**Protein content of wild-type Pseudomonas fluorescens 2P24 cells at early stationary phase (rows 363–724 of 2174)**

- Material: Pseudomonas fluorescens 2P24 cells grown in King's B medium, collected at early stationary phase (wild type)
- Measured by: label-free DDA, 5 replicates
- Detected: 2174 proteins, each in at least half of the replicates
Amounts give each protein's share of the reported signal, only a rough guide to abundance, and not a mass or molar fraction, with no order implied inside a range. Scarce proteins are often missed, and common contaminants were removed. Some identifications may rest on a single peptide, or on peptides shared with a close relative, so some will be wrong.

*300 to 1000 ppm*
Genome1_00045 sensor c-di-GMP phosphodiesterase contains CSS-motif sensor and EAL domain (2735113793); Genome1_00071 NADPH2:quinone reductase (2735113819); Genome1_00123 Carbamoyl-phosphate synthase L chain ATP binding domain (2735113871); Genome1_00124 Biotin carboxylase C-terminal domain-containing protein (2735113872); Genome1_00197 succinyl-CoA:acetate CoA-transferase (2735113945); Genome1_00279 Outer membrane protein TolC (2735114027); Genome1_00294 thyA thymidylate synthase (2735114042); Genome1_00307 glycolate oxidase subunit GlcD (2735114055); Genome1_00321 L-cystine-binding protein /Diaminopimelate-binding protein (2735114069); Genome1_00404 hisA 1-(5-phosphoribosyl)-5-[(5-phosphoribosylamino)methylideneamino] imidazole-4-carboxamide isomerase (2735114152); Genome1_00408 ctpA carboxyl-terminal processing protease (2735114156); Genome1_00446 hisV glycine betaine/proline transport system ATP-binding protein (2735114194); Genome1_00460 methyl-accepting chemotaxis protein (2735114208); Genome1_00582 Glycosyl transferases group 1 (2735114330); Genome1_00616 psd phosphatidylserine decarboxylase (2735114364); Genome1_00668 livF2 amino acid/amide ABC transporter ATP-binding protein 2 HAAT family (2735114416); Genome1_00670 short chain dehydrogenase (2735114418); Genome1_00705 iron complex outermembrane recepter protein (2735114453); Genome1_00879 dapB dihydrodipicolinate reductase (2735114626); Genome1_00882 greA transcription elongation factor GreA (2735114629); Genome1_00884 RNA-binding protein (2735114631); Genome1_00889 tpiA triosephosphate isomerase (2735114636); Genome1_00951 gatA aspartyl/glutamyl-tRNA(Asn/Gln) amidotransferase subunit A (2735114698); Genome1_00979 lipopolysaccharide export system protein LptA (2735114726); Genome1_00991 hisD histidinol dehydrogenase (2735114738); Genome1_00992 hisC1 histidinol phosphate aminotransferase apoenzyme (2735114739); Genome1_01036 suhB myo-inositol-1(or 4)-monophosphatase (2735114783).
Genome1_01059 leuA 2-isopropylmalate synthase (2735114806); Genome1_01127 ppc Phosphoenolpyruvate carboxylase type 1 (2735114874); Genome1_01156 map methionine aminopeptidase type I (2735114903); Genome1_01181 adhC S-(hydroxymethyl)glutathione dehydrogenase / alcohol dehydrogenase (2735114928); Genome1_01303 braC L-leucine-binding protein /L-isoleucine-binding protein /L-valine-binding protein (2735115050); Genome1_01339 6-phosphogluconolactonase (2735115086); Genome1_01402 multidrug efflux pump (2735115149); Genome1_01418 beta-glucosidase (2735115165); Genome1_01503 Nitroreductase (2735115250); Genome1_01522 biotin-dependent carboxylase uncharacterized domain-containing protein (2735115269); Genome1_01608 phhA Phenylalanine 4-hydroxylase (2735115355); Genome1_01688 hypothetical protein (2735115435); Genome1_01754 hypothetical protein (2735115501); Genome1_01912 cytochrome c oxidase accessory protein FixG (2735115659); Genome1_01925 methyl-accepting chemotaxis sensory transducer with Pas/Pac sensor (2735115672); Genome1_01948 nagZ beta-N-acetylhexosaminidase (2735115695); Genome1_02099 methylglutaconyl-CoA hydratase (2735115846); Genome1_02127 L-arginine-binding protein /L-ornithine-binding protein (2735115874); Genome1_02222 putative two-component system protein hydrogenase maturation factor HypX/HoxX (2735115969); Genome1_02231 metH methionine synthase (B12-dependent) (2735115978); Genome1_02238 cobW cobalamin biosynthesis protein CobW (2735115985); Genome1_02448 dihydrolipoamide dehydrogenase (2735116195); Genome1_02450 bkdA2 branched-chain alpha-keto acid dehydrogenase E1 component (2735116197); Genome1_02451 bkdA1 branched-chain alpha-keto acid dehydrogenase E1 component (2735116198); Genome1_02476 hydrogen cyanide synthase HcnB (2735116223); Genome1_02477 hydrogen cyanide synthase HcnC (2735116224); Genome1_02492 transcriptional regulator TraR/DksA family (2735116239).
Genome1_02716 Pyridoxamine 5'-phosphate oxidase (2735116463); Genome1_02727 MFS transporter NNP family nitrate/nitrite transporter (2735116474); Genome1_02730 narH respiratory nitrate reductase beta subunit (2735116477); Genome1_02744 hypothetical protein (2735116491); Genome1_03419 Acyl-CoA synthetase (AMP-forming)/AMP-acid ligase II (2735117166); Genome1_03421 amino acid adenylation domain-containing protein (2735117168); Genome1_03786 infA bacterial translation initiation factor 1 (bIF-1) (2735117533); Genome1_03858 ihfA integration host factor subunit alpha (2735117605); Genome1_03867 Peptidase inhibitor I78 family protein (2735117614); Genome1_03870 purine nucleosidase (2735117617); Genome1_03993 gltX glutamyl-tRNA synthetase (2735117740); Genome1_04042 outer-membrane receptor for ferric coprogen and ferric-rhodotorulic acid (2735117789); Genome1_04079 Xaa-Pro aminopeptidase (2735117826); Genome1_04095 acnD aconitase /2-methylcitrate dehydratase (trans-methylaconitate-forming) (2735117842); Genome1_04096 prpC citrate synthase /2-methylcitrate synthase (2735117843); Genome1_04186 fabF 3-oxoacyl-[acyl-carrier-protein] synthase II (2735117933); Genome1_04189 fabD (2735117936); Genome1_04285 sdhD succinate dehydrogenase subunit D (2735118032); Genome1_04320 folE2 GTP cyclohydrolase I (2735118067); Genome1_04331 alc allantoicase (2735118078); Genome1_04425 relA GTP pyrophosphokinase (2735118172); Genome1_04500 hypothetical protein (2735118247); Genome1_04507 hisP L-arginine ABC transporter ATP-binding protein /L-ornithine ABC transporter ATP-binding protein (2735118254); Genome1_04508 aotM L-arginine ABC transporter membrane protein /L-ornithine ABC transporter membrane protein (2735118255); Genome1_04555 hypothetical protein (2735118302); Genome1_04566 groS chaperonin GroES (2735118313); Genome1_04571 metG methionyl-tRNA synthetase (2735118318).
Genome1_04744 purT formate-dependent phosphoribosylglycinamide formyltransferase (2735118491); Genome1_04843 murC UDP-N-acetylmuramate--L-alanine ligase (2735118590); Genome1_04909 homogentisate 1 2-dioxygenase (2735118656); Genome1_04986 ychF hypothetical protein (2735118733); Genome1_04988 hypothetical protein (2735118735); Genome1_04990 enoyl-[acyl-carrier protein] reductase / trans-2-enoyl-CoA reductase (NAD+) (2735118737); Genome1_04994 methyl-accepting chemotaxis sensory transducer with Cache sensor (2735118741); Genome1_05009 cynT1 carbonic anhydrase (2735118756); Genome1_05049 pcnB poly(A) polymerase (2735118796); Genome1_05080 bamD Beta-barrel assembly machine subunit BamD (2735118827); Genome1_05102 proB glutamate 5-kinase (2735118849); Genome1_05112 Predicted ATP-dependent protease (2735118859); Genome1_05171 Glycosyltransferase involved in cell wall bisynthesis (2735118918); Genome1_05172 hypothetical protein (2735118919); Genome1_05179 UDP-2-acetamido-2-deoxy-ribo-hexuluronate aminotransferase (2735118926); Genome1_05199 amn AMP nucleosidase (2735118946); Genome1_05205 hemL glutamate-1-semialdehyde 2 1-aminomutase (2735118952); Genome1_05233 glutamate-5-semialdehyde dehydrogenase (2735118980); Genome1_05300 ribBA-1 3 4-dihydroxy-2-butanone 4-phosphate synthase /GTP cyclohydrolase II (2735119047); Genome1_05340 katA catalase (2735119087); Genome1_05380 ribosomal protein L7/L12 (2735119127); Genome1_05399 tyrZ tyrosyl-tRNA synthetase (2735119146); Genome1_05413 trpC indole-3-glycerol phosphate synthase (2735119160); Genome1_05432 LPS-assembly protein (2735119179); Genome1_05481 glcB malate synthase (2735119228); Genome1_05500 cold-shock DNA-binding protein family (2735119247); Genome1_05571 metK methionine adenosyltransferase (2735119318).
Genome1_05590 Polyisoprenoid-binding protein YceI (2735119337); Genome1_05796 hypothetical protein (2735119543); Genome1_05804 argH argininosuccinate lyase (2735119551); Genome1_05817 hypothetical protein (2735119564); Genome1_05855 pyrE orotate phosphoribosyltransferase (2735119602); Genome1_05888 type VI secretion system protein ImpK (2735119635); Genome1_05973 atpH ATP synthase F1 subcomplex delta subunit (2735119720).

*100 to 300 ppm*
Genome1_00001 dnaA chromosomal replication initiator protein DnaA (2735113749); Genome1_00037 DNA polymerase I (2735113785); Genome1_00069 shikimate dehydrogenase (2735113817); Genome1_00151 alanine or glycine:cation symporter AGCS family (2735113899); Genome1_00155 purK 5-(carboxyamino)imidazole ribonucleotide synthase (2735113903); Genome1_00200 pntAA NAD(P) transhydrogenase subunit alpha (2735113948); Genome1_00202 gcdH glutaryl-CoA dehydrogenase (2735113950); Genome1_00226 gabD glutarate-semialdehyde dehydrogenase (2735113974); Genome1_00247 methyl-accepting chemotaxis sensory transducer with Cache sensor (2735113995); Genome1_00302 ilvA-2 L-threonine ammonia-lyase (2735114050); Genome1_00306 2-keto-4-pentenoate hydratase/2-oxohepta-3-ene-1 7-dioic acid hydratase (catechol pathway) (2735114054); Genome1_00340 hslO molecular chaperone Hsp33 (2735114088); Genome1_00376 methyl-accepting chemotaxis protein (2735114124); Genome1_00422 thiI (2735114170); Genome1_00423 GTP-binding protein TypA/BipA (2735114171); Genome1_00431 pctC methyl-accepting chemotaxis sensory transducer with Cache sensor (2735114179); Genome1_00441 nucleobase:cation symporter-1 NCS1 family (2735114189); Genome1_00452 formiminoglutamase (2735114200); Genome1_00455 pip prolyl aminopeptidase Serine peptidase. MEROPS family S33 (2735114203); Genome1_00461 methyl-accepting chemotaxis protein (2735114209); Genome1_00496 DamX protein (2735114244); Genome1_00499 hemE uroporphyrinogen decarboxylase (2735114247).
Genome1_00554 methyl-accepting chemotaxis protein (2735114302); Genome1_00562 type VI secretion system secreted protein VgrG (2735114310); Genome1_00564 rlmJ 23S rRNA (adenine2030-N6)-methyltransferase (2735114312); Genome1_00565 peptide-methionine (S)-S-oxide reductase (2735114313); Genome1_00607 parE DNA topoisomerase IV subunit B (2735114355); Genome1_00610 parC DNA topoisomerase IV subunit A (2735114358); Genome1_00613 serB phosphoserine phosphatase (2735114361); Genome1_00636 Methyl-accepting chemotaxis protein (2735114384); Genome1_00646 dnaB primary replicative DNA helicase (2735114394); Genome1_00658 azurin (2735114406); Genome1_00667 livG2 amino acid/amide ABC transporter ATP-binding protein 1 HAAT family (2735114415); Genome1_00669 short chain dehydrogenase (2735114417); Genome1_00737 hypothetical protein (2735114485); Genome1_00817 methyl-accepting chemotaxis protein (2735114565); Genome1_00874 fur Fur family transcriptional regulator ferric uptake regulator (2735114621); Genome1_00878 dnaJ molecular chaperone DnaJ (2735114625); Genome1_00895 rbfA ribosome-binding factor A (2735114642); Genome1_00896 truB tRNA pseudouridine synthase B (2735114643); Genome1_00908 methyl-accepting chemotaxis protein (2735114655); Genome1_00917 speC ornithine decarboxylase (2735114664); Genome1_00922 prfC bacterial peptide chain release factor 3 (bRF-3) (2735114669); Genome1_00927 dppB dipeptide transport system permease protein (2735114674).
Genome1_00934 Predicted secreted protein (2735114681); Genome1_00965 pmbA microcin-processing peptidase 1. Unknown type peptidase. MEROPS family U62 (2735114712); Genome1_00983 ttg2A phospholipid/cholesterol/gamma-HCH transport system ATP-binding protein (2735114730); Genome1_00986 ttg2D phospholipid transport system substrate-binding protein (2735114733); Genome1_00993 methyl-accepting chemotaxis protein (2735114740); Genome1_01034 secF protein translocase subunit secF (2735114781); Genome1_01090 Thiol:disulfide interchange protein DsbC (2735114837); Genome1_01091 v1g225948 homoserine dehydrogenase (2735114838); Genome1_01117 prfB bacterial peptide chain release factor 2 (bRF-2) (2735114864); Genome1_01143 cold-shock DNA-binding protein family (2735114890); Genome1_01147 tRNA A37 threonylcarbamoyladenosine dehydratase (2735114894); Genome1_01154 dapC succinyldiaminopimelate aminotransferase apoenzyme (2735114901); Genome1_01172 dnaE DNA polymerase III alpha subunit (2735114919); Genome1_01190 mutS DNA mismatch repair protein MutS (2735114937); Genome1_01246 rimO SSU ribosomal protein S12P methylthiotransferase (2735114993); Genome1_01350 long-chain acyl-CoA synthetase (2735115097); Genome1_01401 outer membrane protein multidrug efflux system (2735115148); Genome1_01403 membrane fusion protein multidrug efflux system (2735115150); Genome1_01459 putative tricarboxylic transport membrane protein (2735115206); Genome1_01472 mucD serine protease Do (2735115219); Genome1_01485 methyl-accepting chemotaxis protein (2735115232); Genome1_01521 sensor histidine kinase inhibitor KipI family (2735115268).
Genome1_01592 transcriptional regulator MarR family (2735115339); Genome1_01605 Nitroreductase (2735115352); Genome1_01617 3-oxoacyl-[acyl-carrier-protein] synthase-3 (2735115364); Genome1_01620 flagellar hook-associated protein 2 (2735115367); Genome1_01627 fliF flagellar M-ring protein FliF (2735115374); Genome1_01637 fliM flagellar motor switch protein FliM (2735115384); Genome1_01638 fliN flagellar motor switch protein FliN/FliY (2735115385); Genome1_01648 fleN flagellar biosynthesis protein FlhG (2735115395); Genome1_01650 cheY two-component system chemotaxis family response regulator CheY (2735115397); Genome1_01672 Phosphoglycerol transferase MdoB (2735115419); Genome1_01696 Pyrroloquinoline quinone (PQQ) biosynthesis protein C (2735115443); Genome1_01705 pheA chorismate mutase (2735115452); Genome1_01708 cytidylate kinase (2735115455); Genome1_01740 Methyl-accepting chemotaxis protein (2735115487); Genome1_01751 hypothetical protein (2735115498); Genome1_01755 aroG 3-deoxy-D-arabinoheptulosonate-7-phosphate synthase (2735115502); Genome1_01759 cysB LysR family transcriptional regulator cys regulon transcriptional activator (2735115506); Genome1_01777 alaA alanine-synthesizing transaminase (2735115524); Genome1_01782 hypothetical protein (2735115529); Genome1_01810 hypothetical protein (2735115557); Genome1_01878 pyrD dihydroorotate oxidase A (2735115625); Genome1_01880 rlmL 23S rRNA m(2)G-2445 methyltransferase (2735115627).
Genome1_01902 hypothetical protein (2735115649); Genome1_01906 anr transcriptional regulator Crp/Fnr family (2735115653); Genome1_01907 oxygen-independent coproporphyrinogen-3 oxidase (2735115654); Genome1_01917 ccoO2 cytochrome c oxidase cbb3-type subunit 2 (2735115664); Genome1_01940 faoB 3-ketoacyl-CoA thiolase (2735115687); Genome1_01943 hypothetical protein (2735115690); Genome1_01985 AAA ATPase domain-containing protein (2735115732); Genome1_02053 hypothetical protein (2735115800); Genome1_02081 DNA-binding regulatory protein YebC/PmpR family (2735115828); Genome1_02095 Murein tripeptide amidase MpaA (2735115842); Genome1_02106 hydroxymethylglutaryl-CoA lyase (2735115853); Genome1_02110 carboxyvinyl-carboxyphosphonate phosphorylmutase (2735115857); Genome1_02161 putative iron-dependent peroxidase (2735115908); Genome1_02177 scoB 3-oxoacid CoA-transferase subunit B (2735115924); Genome1_02178 scoA 3-oxoacid CoA-transferase subunit A (2735115925); Genome1_02189 glsA L-glutaminase (2735115936); Genome1_02223 Putative sterol carrier protein (2735115970); Genome1_02260 methyl-accepting chemotaxis sensory transducer with Pas/Pac sensor (2735116007); Genome1_02382 methyl-accepting chemotaxis protein (2735116129); Genome1_02389 hypothetical protein (2735116136); Genome1_02414 gloA lactoylglutathione lyase (2735116161); Genome1_02429 methyl-accepting chemotaxis protein (2735116176).
Genome1_02493 methyl-accepting chemotaxis protein (2735116240); Genome1_02733 peptidyl-prolyl cis-trans isomerase C (2735116480); Genome1_02738 methyl-accepting chemotaxis protein (2735116485); Genome1_02790 methyl-accepting chemotaxis protein (2735116537); Genome1_02839 methyl-accepting chemotaxis sensory transducer with Cache sensor (2735116586); Genome1_02848 ATPase components of ABC transporters with duplicated ATPase domains (2735116595); Genome1_02926 pgm phosphoglucomutase (2735116673); Genome1_02960 Methyl-accepting chemotaxis protein (MCP) signalling domain-containing protein (2735116707); Genome1_03026 outer membrane porin OprD family (2735116773); Genome1_03027 Predicted arabinose efflux permease MFS family (2735116774); Genome1_03029 Uncharacterized protein YcsI UPF0317 family (2735116776); Genome1_03040 NAD(P)-dependent dehydrogenase short-chain alcohol dehydrogenase family (2735116787); Genome1_03098 Methyl-accepting chemotaxis protein (MCP) signalling domain-containing protein (2735116845); Genome1_03166 tpx thiol peroxidase (atypical 2-Cys peroxiredoxin) (2735116913); Genome1_03190 qedH alcohol dehydrogenase (cytochrome c) (2735116937); Genome1_03313 universal stress protein E (2735117060); Genome1_03352 methyl-accepting chemotaxis sensory transducer with Pas/Pac sensor (2735117099); Genome1_03398 phosphonate transport system substrate-binding protein (2735117145); Genome1_03413 FIST C domain-containing protein (2735117160); Genome1_03416 diaminobutyrate aminotransferase apoenzyme (2735117163); Genome1_03467 methyl-accepting chemotaxis sensory transducer with Cache sensor (2735117214); Genome1_03574 methyl-accepting chemotaxis protein (2735117321).
Genome1_03781 lolA outer membrane lipoprotein carrier protein (2735117528); Genome1_03794 mnmA tRNA (5-methylaminomethyl-2-thiouridylate)-methyltransferase (2735117541); Genome1_03801 methyl-accepting chemotaxis protein (2735117548); Genome1_03808 nuoH NADH dehydrogenase subunit H (2735117555); Genome1_03809 nuoI NADH dehydrogenase subunit I (2735117556); Genome1_03813 nuoM NADH dehydrogenase subunit M (2735117560); Genome1_03832 methyl-accepting chemotaxis sensory transducer with Cache sensor (2735117579); Genome1_03896 xth Exodeoxyribonuclease III (2735117643); Genome1_03978 leub1 3-isopropylmalate dehydrogenase (2735117725); Genome1_04002 methyl-accepting chemotaxis sensory transducer with Cache sensor (2735117749); Genome1_04028 L-ornithine N5-oxygenase (2735117775); Genome1_04043 amino acid adenylation domain-containing protein (2735117790); Genome1_04047 amino acid adenylation domain-containing protein (2735117794); Genome1_04049 non-ribosomal peptide synthase domain TIGR01720/amino acid adenylation domain-containing protein (2735117796); Genome1_04093 ABC-type Zn uptake system ZnuABC Zn-binding component ZnuA (2735117840); Genome1_04094 2-methylaconitate cis-trans isomerase (2735117841); Genome1_04125 AAA domain-containing protein (2735117872); Genome1_04156 etfA-2 electron transfer flavoprotein alpha subunit apoprotein (2735117903); Genome1_04158 electron-transferring-flavoprotein dehydrogenase (2735117905); Genome1_04160 uncharacterized zinc-type alcohol dehydrogenase-like protein (2735117907); Genome1_04179 PA2957 transcriptional regulator TetR family (2735117926); Genome1_04187 acpP acyl carrier protein (2735117934).
Genome1_04204 kdsB 3-deoxy-manno-octulosonate cytidylyltransferase (CMP-KDO synthetase) (2735117951); Genome1_04246 methyl-accepting chemotaxis protein (2735117993); Genome1_04288 actP cation/acetate symporter (2735118035); Genome1_04362 prc C-terminal processing peptidase-1. Serine peptidase. MEROPS family S41A (2735118109); Genome1_04411 cobO cob(I)yrinic acid a c-diamide adenosyltransferase (2735118158); Genome1_04419 purM phosphoribosylformylglycinamidine cyclo-ligase (2735118166); Genome1_04423 hypothetical protein (2735118170); Genome1_04499 astE succinylglutamate desuccinylase (2735118246); Genome1_04504 astA arginine succinyltransferase (2735118251); Genome1_04506 argR transcriptional regulator AraC family (2735118253); Genome1_04531 Protein of unknown function (DUF2025) (2735118278); Genome1_04532 glycerophosphoryl diester phosphodiesterase (2735118279); Genome1_04534 methyl-accepting chemotaxis protein (2735118281); Genome1_04570 ATP-binding protein involved in chromosome partitioning (2735118317); Genome1_04589 monothiol glutaredoxin (2735118336); Genome1_04636 tolQ-2 Cell division and transport-associated protein TolQ (2735118383); Genome1_04643 putative regulatory protein FmdB family (2735118390); Genome1_04646 cold-shock DNA-binding protein family (2735118393); Genome1_04652 hypothetical protein (2735118399); Genome1_04657 glutathione S-transferase (2735118404); Genome1_04666 purU-3 formyltetrahydrofolate deformylase (2735118413); Genome1_04716 glucan biosynthesis protein MdoG (2735118463).
Genome1_04764 pdxJ pyridoxine 5'-phosphate synthase (2735118511); Genome1_04766 era GTP-binding protein Era (2735118513); Genome1_04768 lepB signal peptidase I Serine peptidase. MEROPS family S26A (2735118515); Genome1_04769 lepA GTP-binding protein LepA (2735118516); Genome1_04790 aapQ amino acid ABC transporter membrane protein 1 PAAT family (2735118537); Genome1_04832 hypothetical protein (2735118579); Genome1_04838 lpxC UDP-3-O-[3-hydroxymyristoyl] N-acetylglucosamine deacetylase (2735118585); Genome1_04840 ftsA cell division protein FtsA (2735118587); Genome1_04842 D-alanine--D-alanine ligase (2735118589); Genome1_04848 UDP-N-acetylmuramoyl-tripeptide--D-alanyl-D-alanine ligase (2735118595); Genome1_04849 murE UDP-N-acetylmuramoylalanyl-D-glutamate--2 6-diaminopimelate ligase (2735118596); Genome1_04856 hypothetical protein (2735118603); Genome1_04870 zapE cell division protein ZapE (2735118617); Genome1_04871 trpS tryptophanyl-tRNA synthetase (2735118618); Genome1_04883 cytochrome bo3 quinol oxidase subunit 1 apoprotein (2735118630); Genome1_04907 maleylacetoacetate isomerase (2735118654); Genome1_04941 cysN adenylylsulfate kinase /sulfate adenylyltransferase subunit 1 (2735118688); Genome1_04962 upp uracil phosphoribosyltransferase (2735118709); Genome1_04985 pth peptidyl-tRNA hydrolase (2735118732); Genome1_04997 Methyl-accepting chemotaxis protein (2735118744); Genome1_05005 methyl-accepting chemotaxis sensory transducer with Pas/Pac sensor (2735118752); Genome1_05015 hypothetical protein (2735118762).
Genome1_05029 ilvB acetolactate synthase large subunit (2735118776); Genome1_05034 hypothetical protein (2735118781); Genome1_05071 methyl-accepting chemotaxis protein (2735118818); Genome1_05076 clpB1 ATP-dependent Clp protease ATP-binding subunit ClpB (2735118823); Genome1_05094 ispH 4-hydroxy-3-methylbut-2-enyl diphosphate reductase (2735118841); Genome1_05103 obgE GTP-binding protein (2735118850); Genome1_05106 ispB octaprenyl-diphosphate synthase (2735118853); Genome1_05174 Glycosyltransferase involved in cell wall bisynthesis (2735118921); Genome1_05208 miaB tRNA-i(6)A37 thiotransferase enzyme MiaB (2735118955); Genome1_05209 phosphate starvation-inducible protein PhoH (2735118956); Genome1_05231 ribosome-associated protein (2735118978); Genome1_05298 nusB NusB antitermination factor (2735119045); Genome1_05306 thioredoxin (2735119053); Genome1_05312 outer membrane protein (2735119059); Genome1_05338 uvrA Excinuclease ABC subunit A (2735119085); Genome1_05358 rpmC LSU ribosomal protein L29P (2735119105); Genome1_05403 argC1 N-acetyl-gamma-glutamyl-phosphate reductase (2735119150); Genome1_05417 trpE anthranilate synthase component I (2735119164); Genome1_05431 hypothetical protein (2735119178); Genome1_05455 lysine 2-monooxygenase (2735119202); Genome1_05495 Uncharacterized conserved protein (2735119242); Genome1_05510 ltaE L-threonine aldolase (2735119257).
Genome1_05585 metF 5 10-methylenetetrahydrofolate reductase (NAD(P)) (2735119332); Genome1_05593 monoamine oxidase (2735119340); Genome1_05624 dihydroorotase (2735119371); Genome1_05639 thiG thiazole-phosphate synthase (2735119386); Genome1_05646 signal recognition particle-docking protein FtsY (2735119393); Genome1_05648 zinc protease (2735119395); Genome1_05657 coaD Phosphopantetheine adenylyltransferase (2735119404); Genome1_05742 adenylate cyclase (2735119489); Genome1_05752 iron(III) transport system substrate-binding protein (2735119499); Genome1_05756 hypothetical protein (2735119503); Genome1_05780 ppx Ppx/GppA phosphatase (2735119527); Genome1_05782 hemB porphobilinogen synthase (2735119529); Genome1_05794 ATP-binding cassette subfamily F member 3 (2735119541); Genome1_05812 lysA diaminopimelate decarboxylase (2735119559); Genome1_05825 Methyl-accepting chemotaxis protein (2735119572); Genome1_05834 alanine racemase (2735119581); Genome1_05835 Enamine deaminase RidA house cleaning of reactive enamine intermediates YjgF/YER057c/UK114 family (2735119582); Genome1_05836 dadA D-amino acid dehydrogenase small subunit (2735119583); Genome1_05853 algC phosphomannomutase (2735119600); Genome1_05854 argB N-acetylglutamate kinase (2735119601); Genome1_05893 tssB type VI secretion system protein ImpB (2735119640); Genome1_05896 Type VI secretion system (T6SS) amidase effector protein 4 (2735119643).
Genome1_05930 mntB zinc/manganese transport system permease protein (2735119677); Genome1_05966 glmS glutamine--fructose-6-phosphate transaminase (2735119713); Genome1_05968 glmU UDP-N-acetylglucosamine pyrophosphorylase /glucosamine-1-phosphate N-acetyltransferase (2735119715); Genome1_05978 parB chromosome segregation DNA-binding protein (2735119725); Genome1_05983 yidC protein translocase subunit yidC (2735119730).